**Oryza sativa PP2A1 – Serine/threonine-protein phosphatase PP2A-1 catalytic subunit**

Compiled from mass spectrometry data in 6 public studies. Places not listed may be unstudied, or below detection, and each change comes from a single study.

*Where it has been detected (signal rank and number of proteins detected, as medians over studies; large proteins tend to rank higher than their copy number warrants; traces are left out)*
- leaf [no. 1300 of 7500 (3 studies, 540 to 1800)]
- shoot (Oryza sativa with Rhizoctonia solani) [no. 1200 of 4300 (1 study)]
- shoot [no. 1300 of 4300 (1 study)]
- seed [no. 1700 of 6000 (1 study)]
- seedling [no. 1500 of 4200 (1 study)]

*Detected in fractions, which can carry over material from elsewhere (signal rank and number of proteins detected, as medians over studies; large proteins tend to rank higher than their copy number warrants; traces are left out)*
- leaf sheath, plasma membrane [no. 440 of 1900 (1 study)]